**Mus musculus Cyb5b, Cytochrome b5 type B (entries 1 to 262 of 524)**

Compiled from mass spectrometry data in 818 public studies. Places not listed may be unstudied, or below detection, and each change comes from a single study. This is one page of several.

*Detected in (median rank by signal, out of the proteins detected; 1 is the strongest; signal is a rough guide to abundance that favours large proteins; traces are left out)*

  renal proximal tubule cells — rank 23 of 2000 (1 study)
  liver-recruited macrophages — rank 90 of 4600 (1 study)
  gonadal white adipocytes — rank 130 of 7600 (1 study)
  intestinal epithelial cells — rank 140 of 7300 (1 study)
  kidney tubules — rank 200 of 6100 (2 studies, 180 to 220)
  Hepa 1-6 cells — rank 220 of 6100 (2 studies, 150 to 290)
  mast cells — rank 240 of 6600 (1 study)
  cecal submucosal edema — rank 150 of 2100 (1 study)
  pancreatic cancer cells — rank 270 of 7100 (1 study)
  Hoxb8 progenitor cells — rank 220 of 4800 (1 study)
  oocytes and preimplantation embryos — rank 170 of 2600 (1 study)
  small cell lung cancer cells — rank 260 of 5700 (1 study)
  gonadal white adipose tissue — rank 120 of 1000 (1 study)
  intestinal villus — rank 110 of 1000 (1 study)
  intestine — rank 280 of 6000 (4 studies, 130 to 880)
  hippocampal CA pyramidal cell layer — rank 220 of 3800 (1 study)
  MIN6 cells — rank 270 of 5600 (2 studies, 270 to 280)
  hepatoma cells — rank 350 of 8600 (1 study)
  intestinal organoids — rank 260 of 4600 (3 studies, 150 to 300)
  splenic red pulp macrophages — rank 320 of 6400 (1 study)
  Hoxb8-derived neutrophils — rank 270 of 3900 (1 study)
  hematopoietic progenitor cells — rank 350 of 6600 (1 study)
  dentate gyrus granule cell layer — rank 280 of 3700 (1 study)
  hippocampal neurons — rank 400 of 7300 (2 studies)
  pluripotent stem cells — rank 410 of 7000 (1 study)
  Neuro-2a cells — rank 380 of 5200 (4 studies, 260 to 570)
  C2C12 myotubes — rank 320 of 3600 (3 studies, 14 to 320)
  Pfa1 cells — rank 340 of 4100 (1 study)
  pulmonary artery smooth muscle cells — rank 260 of 2200 (1 study)
  cortical cultures — rank 290 of 2700 (2 studies, 75 to 500)
  BV-2 cells — rank 470 of 6000 (5 studies, 180 to 1200)
  hepatocytes — rank 380 of 3900 (5 studies, 86 to 2000)
  small intestine epithelium — rank 400 of 4200 (2 studies, 190 to 610)
  γδT17 cells — rank 490 of 6100 (1 study)
  brain endothelial cells — rank 350 of 3100 (7 studies, 140 to 1100)
  dorsal root ganglion — rank 560 of 7900 (3 studies, 560 to 2900)
  IMG microglial cells — rank 560 of 7700 (2 studies, 550 to 570)
  activated T cells — rank 310 of 2300 (1 study)
  pancreatic islets — rank 510 of 5700 (6 studies, 87 to 1400)
  colon enterocytes — rank 260 of 1500 (1 study)
  intestinal dendritic cells — rank 160 of 580 (1 study)
  glomeruli — rank 680 of 9700 (1 study)
  sperm — rank 460 of 4200 (3 studies, 360 to 570)
  intestinal juice — rank 130 of 360 (1 study)
  3T3-L1 adipocytes — rank 380 of 3000 (1 study)
  retinal progenitor cells — rank 490 of 4700 (1 study)
  NSC-34 cells — rank 560 of 6300 (1 study)
  round spermatids — rank 550 of 6100 (2 studies, 410 to 700)
  kidney — rank 500 of 4800 (28 studies, middle half 250 to 810)
  pre-B cells — rank 400 of 3000 (2 studies, 280 to 510)
  pancreatic cancer organoids — rank 520 of 5100 (1 study)
  feces (Mus musculus with microbial community) — rank 95 of 170 (1 study)
  LM3 cells — rank 560 of 5800 (1 study)
  right ventricle — rank 520 of 4900 (3 studies, 480 to 1300)
  adipose tissue — rank 610 of 6500 (1 study)
  Hoxb8-derived macrophages — rank 540 of 5100 (2 studies, 460 to 620)
  cecum — rank 500 of 4200 (1 study)
  jejunum — rank 520 of 4500 (4 studies, 200 to 680)
  granulosa cells — rank 440 of 3200 (1 study)
  intestinal smooth muscle — rank 240 of 960 (1 study)
  left ventricle — rank 560 of 4900 (4 studies, 420 to 1500)
  colon absorptive progenitor cells — rank 330 of 1600 (1 study)
  pericytes — rank 580 of 5000 (1 study)
  stomach — rank 720 of 7700 (3 studies, 590 to 2900)
  pancreas — rank 580 of 4800 (4 studies, 300 to 680)
  kidney glomerulus — rank 790 of 8800 (1 study)
  medial forebrain bundle — rank 320 of 1500 (1 study)
  primary hepatocytes — rank 590 of 4900 (2 studies, 46 to 1100)
  brainstem — rank 600 of 5000 (2 studies, 460 to 740)
  visceral adipose tissue — rank 690 of 6300 (2 studies, 260 to 1100)
  calvarial osteoblasts — rank 610 of 4800 (1 study)
  hypothalamus — rank 610 of 5000 (8 studies, middle half 460 to 920)
  GT1-7 cells — rank 530 of 3700 (1 study)
  J774A.1 cells (Mus musculus with Mycobacterium smegmatis) — rank 180 of 430 (1 study)
  liver — rank 590 of 4500 (91 studies, middle half 330 to 1000)
  bone marrow-derived dendritic cells — rank 490 of 2900 (2 studies, 290 to 690)
  ileum (Mus musculus with Schistosoma mansoni) — rank 310 of 1100 (1 study)
  cortical cultures (Mus musculus with Human alphaherpesvirus 1) — rank 610 of 4100 (1 study)
  4-cell embryo — rank 440 of 2000 (3 studies, 420 to 840)
  gonadal adipose tissue — rank 770 of 6400 (1 study)
  bEnd.3 cells — rank 710 of 5300 (2 studies, 480 to 930)
  CT26 cells — rank 450 of 2100 (1 study)
  medial prefrontal cortex — rank 480 of 2400 (1 study)
  bone marrow inflammatory monocytes — rank 800 of 6700 (1 study)
  spermatocytes — rank 830 of 7000 (1 study)
  colon crypt stem cells — rank 400 of 1600 (1 study)
  thymus — rank 890 of 7800 (3 studies, 750 to 1000)
  subcutaneous white adipose tissue — rank 790 of 6100 (3 studies, 400 to 880)
  caudate putamen — rank 390 of 1500 (1 study)
  microglia — rank 730 of 5200 (9 studies, middle half 600 to 1400)
  intestinal crypt (Paneth cell-enriched) — rank 320 of 1000 (1 study)
  cardiomyocytes — rank 750 of 5500 (3 studies, 490 to 2000)
  astrocytes — rank 840 of 6800 (2 studies, 410 to 1300)
  peritoneal macrophages — rank 840 of 6800 (1 study)
  MutuDC cells — rank 830 of 6400 (1 study)
  cortical GFP-negative cells — rank 650 of 3900 (2 studies, 320 to 980)
  cultured hippocampal neurons — rank 690 of 4400 (1 study)
  ventral mesencephalon — rank 400 of 1500 (1 study)
  colon epithelium (Mus musculus with Citrobacter rodentium) — rank 840 of 6300 (1 study)
  marginal zone B cells — rank 750 of 4900 (1 study)
  splenic marginal zone B cells — rank 750 of 4900 (1 study)
  podocytes — rank 790 of 5500 (2 studies, 640 to 940)
  paw skin — rank 900 of 6900 (2 studies, 850 to 950)
  colon secretory progenitor cells — rank 360 of 1100 (1 study)
  osteoclasts — rank 640 of 3400 (1 study)
  ileum — rank 650 of 3600 (2 studies, 280 to 1000)
  brown adipose tissue — rank 680 of 3800 (12 studies, middle half 410 to 850)
  natural killer cells — rank 750 of 4600 (2 studies, 270 to 1200)
  colon epithelial cells — rank 770 of 4700 (5 studies, 200 to 2200)
  CLU177 cells — rank 720 of 4100 (1 study)
  Purkinje cells — rank 580 of 2600 (1 study)
  proximal colon — rank 880 of 5900 (1 study)
  hippocampus — rank 730 of 4200 (42 studies, middle half 560 to 1100)
  cytotoxic T cells — rank 930 of 6600 (5 studies, 820 to 1200)
  neural stem cells — rank 680 of 3600 (4 studies, 220 to 1300)
  urine — rank 420 of 1300 (2 studies, 350 to 490)
  cortical neurons — rank 850 of 5200 (8 studies, middle half 420 to 1700)
  primary myoblasts — rank 840 of 5000 (2 studies, 390 to 1300)
  AML12 cells — rank 760 of 4100 (3 studies, 210 to 1500)
  back skin — rank 710 of 3600 (1 study)
  trachea — rank 420 of 1300 (1 study)
  subcutaneous adipose tissue — rank 950 of 6200 (2 studies, 670 to 1200)
  frontal cortex — rank 780 of 4200 (1 study)
  tendon — rank 730 of 3600 (1 study)
  2-cell embryo — rank 520 of 1800 (2 studies, 460 to 580)
  cortical astrocytes — rank 750 of 3900 (2 studies, 310 to 1200)
  aorta — rank 770 of 4000 (4 studies, 680 to 1500)
  spinal cord — rank 700 of 3300 (3 studies, 490 to 810)
  epididymal white adipose tissue — rank 860 of 4800 (5 studies, 350 to 950)
  oocytes — rank 550 of 2000 (5 studies, 470 to 800)
  heart — rank 790 of 4000 (26 studies, middle half 690 to 1300)
  BMA3.1A7 cells — rank 930 of 5500 (1 study)
  glomerulus — rank 810 of 4200 (5 studies, 310 to 860)
  mesangial cells — rank 740 of 3500 (1 study)
  midbrain — rank 900 of 5100 (1 study)
  mixed forebrain culture — rank 730 of 3300 (1 study)
  distal colon — rank 980 of 6000 (1 study)
  lymph node fibroblastic reticular cells — rank 670 of 2800 (1 study)
  colon — rank 760 of 3400 (11 studies, middle half 650 to 1000)
  cortex — rank 840 of 4200 (3 studies, 340 to 1000)
  sciatic nerve — rank 1000 of 6400 (5 studies, 640 to 1400)
  kidney (Mus musculus with Mouse kidney parvovirus) — rank 590 of 2100 (1 study)
  corpus callosum — rank 930 of 5100 (2 studies, 720 to 1100)
  1-cell embryo — rank 590 of 2000 (2 studies, 560 to 610)
  alveolar macrophages — rank 840 of 4000 (1 study)
  Ba/F3 cells — rank 930 of 4900 (3 studies, 760 to 980)
  glomerular endothelial cells — rank 840 of 4000 (1 study)
  pancreatic beta cells — rank 700 of 2700 (2 studies, 300 to 1100)
  cerebral cortex — rank 910 of 4500 (15 studies, middle half 620 to 2500)
  colonic mucus — rank 530 of 1500 (1 study)
  suprachiasmatic nucleus — rank 530 of 1500 (1 study)
  gastric epithelial cells — rank 910 of 4400 (1 study)
  MII oocytes — rank 990 of 5200 (3 studies, 350 to 3400)
  cerebellum — rank 810 of 3400 (11 studies, middle half 630 to 1200)
  bone marrow-derived dendritic cells (Mus musculus with Murine coronavirus) — rank 710 of 2600 (1 study)
  spermatogonia — rank 1200 of 7300 (1 study)
  neural retina — rank 1100 of 6200 (2 studies, 670 to 1600)
  N9 microglia — rank 1100 of 6300 (1 study)
  alveolar type 2 cells — rank 870 of 3700 (1 study)
  8-cell embryo — rank 620 of 1900 (4 studies, 560 to 1100)
  embryonic stem cells — rank 1000 of 4900 (25 studies, middle half 700 to 1400)
  ovary — rank 1200 of 6900 (2 studies, 430 to 2000)
  Th17 cells — rank 980 of 4600 (2 studies, 690 to 1300)
  activated B cells — rank 1300 of 7800 (2 studies, 1200 to 1400)
  metaphase II oocytes — rank 590 of 1600 (1 study)
  LSK hematopoietic stem and progenitor cells — rank 570 of 1500 (1 study)
  skeletal muscle fibers — rank 640 of 1800 (1 study)
  NIH-3T3 cells — rank 1000 of 4600 (8 studies, middle half 670 to 1100)
  embryonic fibroblasts — rank 1100 of 5000 (25 studies, middle half 520 to 1900)
  Y1 cells — rank 880 of 3400 (1 study)
  bone marrow pro/pre-B cells — rank 980 of 4200 (1 study)
  striatum — rank 1000 of 4600 (10 studies, middle half 770 to 1100)
  skeletal muscle endothelial cells — rank 430 of 810 (1 study)
  spleen — rank 1300 of 7000 (10 studies, middle half 1000 to 2200)
  Pfa1 embryonic fibroblasts — rank 680 of 1900 (1 study)
  heart infarct border zone — rank 840 of 2900 (1 study)
  lung endothelial cells — rank 470 of 900 (1 study)
  morula — rank 780 of 2400 (4 studies, 240 to 1200)
  naive CD4+ T cells — rank 880 of 3100 (1 study)
  retina — rank 880 of 3000 (13 studies, middle half 600 to 1300)
  muscle stem cells — rank 1200 of 5900 (2 studies, 720 to 1700)
  lung — rank 1200 of 5700 (18 studies, middle half 580 to 1900)
  spinal cord neural stem cells — rank 1200 of 5400 (1 study)
  NCU10K cells — rank 990 of 3600 (1 study)
  kidney cortex — rank 690 of 1700 (2 studies, 220 to 1200)
  nucleus accumbens — rank 720 of 1900 (3 studies, 300 to 900)
  CD8+ T cells — rank 1400 of 6500 (13 studies, middle half 870 to 1600)
  bone marrow-derived macrophages (Mus musculus with Mycobacterium avium) — rank 780 of 2100 (1 study)
  immortalized macrophages — rank 990 of 3400 (2 studies)
  reprogrammed hepatocytes — rank 1100 of 3800 (1 study)
  MEF cells — rank 1200 of 5100 (1 study)
  MPC3 cells — rank 880 of 2500 (1 study)
  blastocyst — rank 1100 of 4200 (5 studies, 800 to 1900)
  prostate — rank 970 of 3100 (2 studies, 770 to 1200)
  motor cortex — rank 800 of 2100 (1 study)
  RAW264.7 cells (Mus musculus with Streptococcus suis) — rank 950 of 2800 (1 study)
  bone marrow-derived macrophages — rank 1100 of 3600 (11 studies, middle half 780 to 1500)
  CD4+ T cells — rank 1500 of 6600 (8 studies, middle half 1200 to 2300)
  forepaw — rank 1100 of 3500 (1 study)
  femur — rank 1400 of 6200 (1 study)
  cancer-associated fibroblasts — rank 1300 of 5500 (1 study)
  brain — rank 1300 of 5000 (42 studies, middle half 670 to 1800)
  fetal liver HSPCs — rank 1100 of 3800 (1 study)
  colon tuft cells — rank 540 of 830 (1 study)
  EpH4 cells — rank 800 of 1800 (1 study)
  neuroblastoma tumor — rank 1700 of 8200 (2 studies, 850 to 2600)
  bone marrow monocytes — rank 1200 of 4100 (1 study)
  monocytic MDSCs — rank 820 of 1900 (1 study)
  J774A.1 cells — rank 1100 of 3200 (2 studies, 200 to 2000)
  forearm bone — rank 1600 of 6400 (1 study)
  C2C12 myoblasts — rank 800 of 1700 (1 study)
  liver sinusoidal endothelial cells — rank 1600 of 6500 (1 study)
  heart endothelial cells — rank 560 of 820 (1 study)
  cardiac outflow tract — rank 1600 of 6200 (1 study)
  pancreatic epithelial cells — rank 1400 of 5400 (1 study)
  circle of Willis — rank 1300 of 4000 (1 study)
  tibialis anterior muscle — rank 880 of 2000 (3 studies, 310 to 1800)
  Th2 cells — rank 1700 of 7200 (2 studies, 930 to 2500)
  T cells — rank 1400 of 5100 (4 studies, 750 to 2100)
  cone photoreceptors — rank 680 of 1100 (1 study)
  immortalized bone marrow-derived macrophages — rank 1300 of 4300 (4 studies, 450 to 1600)
  germinal vesicle oocytes — rank 1300 of 3800 (2 studies, 640 to 1900)
  gastruloids — rank 1500 of 5000 (1 study)
  heart left ventricle — rank 1100 of 2900 (5 studies, 960 to 1900)
  forebrain excitatory neurons — rank 1400 of 4700 (1 study)
  testis — rank 1500 of 5200 (9 studies, middle half 870 to 2300)
  AML cells — rank 1600 of 5600 (1 study)
  soleus muscle — rank 1400 of 4200 (5 studies, 450 to 1800)
  CGR8 cells — rank 1600 of 6000 (1 study)
  KPK cells — rank 1300 of 3700 (1 study)
  pelvis — rank 1700 of 6100 (1 study)
  blood progenitor cells — rank 1900 of 8300 (1 study)
  cortico-hippocampal neurons — rank 1300 of 3800 (1 study)
  lung adenocarcinoma cells — rank 1600 of 5500 (1 study)
  full-grown oocytes — rank 1200 of 3200 (2 studies, 250 to 2200)
  skeletal muscle — rank 1200 of 3200 (12 studies, middle half 890 to 1400)
  small intestine — rank 1700 of 6000 (2 studies, 410 to 3000)
  rod photoreceptors — rank 720 of 1100 (1 study)
  olfactory bulb — rank 1300 of 3200 (2 studies, 1000 to 1500)
  left atrium — rank 1600 of 5300 (2 studies, 1500 to 1700)
  spinal cord macrophages — rank 2000 of 8400 (1 study)
  macrophages — rank 1700 of 5500 (2 studies, 1100 to 2300)
  head — rank 1700 of 5800 (1 study)
  T-cell blasts — rank 1500 of 4100 (1 study)
  tenocytes — rank 1800 of 6200 (1 study)
  RAW264.7 cells — rank 1600 of 4900 (5 studies, 500 to 1800)
  posterior presomitic mesoderm — rank 2000 of 7400 (1 study)
  bone marrow — rank 1900 of 6200 (3 studies, 1600 to 2100)
  hippocampal graft (Homo sapiens with Mus musculus) — rank 2100 of 7600 (1 study)
  cultured microglia — rank 2000 of 7000 (1 study)
  muscle-tendon junction — rank 1400 of 3400 (1 study)
  cortical projection neurons — rank 900 of 1400 (1 study)
  intestinal crypts — rank 1500 of 3800 (2 studies, 220 to 2700)
  right atrium — rank 1800 of 5500 (2 studies, 1400 to 2200)
  liver endothelial cells — rank 1600 of 4100 (1 study)
  RIL-175 cells — rank 1100 of 1900 (1 study)
  Paneth cells (Mus musculus with Salmonella enterica) — rank 1700 of 4600 (1 study)
  skin — rank 1200 of 2600 (3 studies, 690 to 1700)
  peritoneal exudate cells — rank 1700 of 4700 (1 study)
  gastrocnemius muscle — rank 1400 of 3100 (4 studies, 270 to 1800)
  Hoxb8-FL cells — rank 1300 of 2600 (1 study)
  ventral tegmental area — rank 1400 of 3200 (1 study)